Esam Endothelial cell-selective adhesion molecule in Mus musculus

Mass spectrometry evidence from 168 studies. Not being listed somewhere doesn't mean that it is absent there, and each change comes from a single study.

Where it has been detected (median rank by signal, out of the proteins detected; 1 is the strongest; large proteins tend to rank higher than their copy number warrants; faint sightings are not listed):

• bEnd.3 cells; rank 390 of 5300 (2 studies, 340 to 440)
• kidney glomerulus; rank 550 of 8800 (1 study)
• brain endothelial cells; rank 350 of 3100 (7 studies, 170 to 500)
• cerebral microvessels; rank 310 of 2300 (1 study)
• lung; rank 680 of 5000 (21 studies, middle half 460 to 1200)
• urine; rank 240 of 640 (3 studies, 230 to 630)
• lung endothelial cells; rank 330 of 900 (1 study)
• glomerular endothelial cells; rank 720 of 4000 (1 study)
• liver sinusoidal endothelial cells; rank 1100 of 6500 (1 study)
• glomeruli; rank 1500 of 9700 (1 study)
• lung tumor; rank 1100 of 5500 (1 study)
• soleus muscle; rank 1100 of 4900 (2 studies, 560 to 1700)
• liver endothelial cells; rank 1100 of 4100 (1 study)
• mesangial cells; rank 1100 of 3500 (1 study)
• skeletal muscle endothelial cells; rank 540 of 810 (1 study)
• forebrain; rank 1700 of 7600 (1 study)
• gonadal white adipocytes; rank 1700 of 7600 (1 study)
• glomerulus; rank 1300 of 4200 (5 studies, 1100 to 2300)
• superior mesenteric artery; rank 1000 of 2400 (1 study)
• hepatoma cells; rank 2000 of 8600 (1 study)
• liver-recruited macrophages; rank 1600 of 4600 (1 study)
• gonadal adipose tissue; rank 1900 of 6400 (1 study)
• cortical GFP-negative cells; rank 1700 of 4700 (1 study)
• heart infarct border zone; rank 1400 of 2900 (1 study)
• cardiomyocytes; rank 2100 of 5800 (2 studies, 1500 to 2800)
• brown adipose tissue; rank 2000 of 5000 (8 studies, middle half 1800 to 2300)
• subcutaneous adipose tissue; rank 2300 of 6200 (2 studies, 2100 to 2400)
• visceral adipose tissue; rank 2300 of 6300 (2 studies, 2200 to 2500)
• right ventricle; rank 2100 of 4900 (3 studies, 1900 to 2900)
• colon; rank 2200 of 5300 (2 studies, 1800 to 2600)
• left ventricle; rank 2100 of 4900 (4 studies, 1900 to 2900)
• lung neutrophils; rank 2000 of 3800 (1 study)
• heart; rank 2200 of 4400 (25 studies, middle half 1800 to 2300)
• diaphragm; rank 2600 of 6100 (1 study)
• adipose tissue; rank 2600 of 6500 (1 study)
• Hepa 1-6 cells; rank 3000 of 7800 (1 study)
• blood plasma; rank 1700 of 2400 (1 study)
• epididymal white adipose tissue; rank 2600 of 5500 (4 studies, 2200 to 2700)
• heart left ventricle; rank 2500 of 5000 (3 studies, 2000 to 3400)
• right atrium; rank 2600 of 5500 (2 studies, 2200 to 3000)
• aorta; rank 2300 of 4200 (2 studies)
• jejunum; rank 3100 of 7600 (2 studies, 2300 to 3900)
• astrocytes; rank 2800 of 6200 (1 study)
• left atrium; rank 2600 of 5300 (2 studies, 2100 to 3200)
• circle of Willis; rank 2300 of 4000 (1 study)
• thoracic aorta; rank 3300 of 7900 (1 study)
• muscle; rank 2200 of 3500 (1 study)
• intestine; rank 3300 of 7600 (3 studies, 2700 to 4700)
• skeletal muscle; rank 2900 of 5600 (4 studies, 2000 to 5900)
• subcutaneous white adipose tissue; rank 3200 of 6100 (3 studies, 1800 to 3400)
• sciatic nerve; rank 3400 of 7000 (3 studies, 3300 to 4000)
• kidney; rank 3100 of 5800 (18 studies, middle half 2500 to 3700)
• ovary; rank 3400 of 6900 (2 studies, 3300 to 3600)
• small intestine; rank 3600 of 6900 (1 study)
• dorsal root ganglion; rank 4000 of 8800 (2 studies, 4000 to 4100)
• stomach; rank 3900 of 7700 (3 studies, 3400 to 4700)
• cardiac outflow tract; rank 3600 of 6200 (1 study)
• retina; rank 4200 of 7700 (1 study)
• liver; rank 3900 of 6500 (25 studies, middle half 2100 to 4400)
• large intestine; rank 4100 of 7300 (1 study)
• spleen; rank 4500 of 8100 (7 studies, 3100 to 5900)
• brain; rank 4200 of 6700 (2 studies, 3900 to 4400)
• kidney tubules; rank 4100 of 6600 (1 study)
• bone marrow; rank 4500 of 7600 (2 studies, 3900 to 5200)
• cortex; rank 4300 of 6700 (1 study)
• striatum; rank 5000 of 8800 (1 study)
• hippocampus; rank 4700 of 7300 (5 studies, 3700 to 5100)
• cerebral cortex; rank 4800 of 7500 (2 studies, 4200 to 5500)
• pancreas; rank 4800 of 7400 (2 studies, 4200 to 5500)
• anterior presomitic mesoderm; rank 5200 of 7800 (1 study)
• somites; rank 5100 of 7500 (1 study)
• mammary xenograft tumor (Homo sapiens with Mus musculus); rank 5600 of 8100 (1 study)

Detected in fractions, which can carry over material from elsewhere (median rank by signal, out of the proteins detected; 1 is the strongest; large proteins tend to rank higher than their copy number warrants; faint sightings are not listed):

• small intestinal epithelial cells, membranes; rank 150 of 6400 (1 study)
• brain microvessels, microvascular fragments; rank 250 of 9100 (1 study)
• dermal microvascular endothelial cells, extracellular vesicles; rank 170 of 3300 (1 study)
• brain endothelial cells, extracellular vesicles; rank 340 of 4900 (1 study)
• bone marrow, membranes; rank 470 of 8900 (1 study)
• gonadal white adipocytes, culture medium; rank 770 of 6900 (1 study)
• lung, nuclear extract; rank 920 of 7400 (1 study)
• lung, extracellular vesicles; rank 570 of 2600 (1 study)
• small intestinal epithelial cells, cytosol; rank 1100 of 4900 (1 study)

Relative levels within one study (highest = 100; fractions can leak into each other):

• glomerular endothelial cells 100, mesangial cells 51
• lung 100, kidney 5
• lung 100, liver 50, kidney 44, subcutaneous white adipose tissue 29, down to large intestine 9
• sciatic nerve 100, dorsal root ganglion 83, paw skin 57, dorsal spinal cord 43

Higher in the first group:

• voluntary wheel running vs sedentary, female mice at ZT4 — biceps femoris muscle of young mice — 1.5× (n=3)
• Compound 27 Elovl1 inhibitor (5 days) vs vehicle — cytoplasmic fraction of bone marrow cells from INR leukemic mice co-cultured with bone marrow endothelial cells — 2.3× (n=3)
• Compound 27 Elovl1 inhibitor (7 days) vs vehicle — membrane fraction of bone marrow cells from INR leukemic mice co-cultured with bone marrow endothelial cells — 1.9× (n=3)
• Apc/Smad4 intestinal cancer cachexia vs wild-type littermates, females — liver of C57BL/6N-background mice — 1.6× (n=2)
• beta-cell Vps41 knockout vs floxed control — pancreatic islets of female mice — 2.1× (n=3)

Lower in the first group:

• 4 weeks high-fat diet then 4 weeks chow vs 8 weeks regular chow — epididymal visceral white adipose tissue of mice — 2.5× (n=5)
• medium from Atg7 knockout adipocytes vs medium from wild type adipocytes, both on high-fat diet — medium conditioned for 24 h by gonadal white adipose tissue adipocytes from high-fat-diet-fed mice — 3.4× (n=4)
• bleomycin vs saline, in Vcan heterozygous mice — lung tissue of mice — 2× (n=3)
• bleomycin (21 days) vs PBS, in wild type — lung of adult C57BL/6J mice — 1.4× (n=3)
• proximal tubule megalin deletion vs Cre-negative control, before cardiac arrest and CPR — 24 h urine collections from adult LRP2(fl/fl);apoE-Cre mice — 2.3× (n=2)

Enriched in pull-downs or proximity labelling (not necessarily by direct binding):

• FZD4-BioID pull-down vs GFP-BioID pull-down — streptavidin pull-downs of V5-FZD4-BioID from mouse bEnd.3 brain endothelial cells vs streptavidin pull-downs of GFP-BioID from mouse bEnd.3 brain endothelial cells — 11× (n=2)
• BMAL1 pull-down vs IgG control, ZT4 — chromatin immunoprecipitates from formaldehyde-crosslinked lung of C57BL/6N mice — 3.1× (n=3)
• CLOCK pull-down vs IgG control, ZT4 — chromatin immunoprecipitates from formaldehyde-crosslinked lung of C57BL/6N mice — 3.9× (n=3)
• BMAL1 pull-down vs IgG control, ZT7 — chromatin immunoprecipitates from formaldehyde-crosslinked lung of C57BL/6N mice — 3.5× (n=3)
• CLOCK pull-down vs IgG control, ZT7 — chromatin immunoprecipitates from formaldehyde-crosslinked lung of C57BL/6N mice — 3.8× (n=3)
• CLOCK pull-down vs control IgG — anti-BMAL1, anti-CLOCK and control IgG chromatin pull-downs from crosslinked nuclear extracts of lung of adult C57BL/6N mice — 3.9× (n=4)

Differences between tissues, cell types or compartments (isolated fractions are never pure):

• brain capillary fraction vs whole brain lysate — Mus musculus — 19× higher (n=4)
• isolated brain endothelial cells vs full brain tissue — Mus musculus — 76× higher (n=4)
• GFP-positive interneurons vs GFP-negative cells, both sham — Mus musculus — quantified only in GFP- sham (n=6)
• dorsal spinal cord vs dorsal root ganglia — Mus musculus — 1.9× lower (n=6)
• lung vs kidney — Mus musculus — 17× higher (n=3)
• lung vs liver, ZT7 — Mus musculus nuclear extract — 25× higher (n=3)
• lung vs liver, ZT10 — Mus musculus nuclear extract — 10× higher (n=3)
• mesangial cells vs endothelial cells — Mus musculus — 1.9× lower (n=5)
• podocytes vs endothelial cells — Mus musculus — quantified only in endothelial (n=5)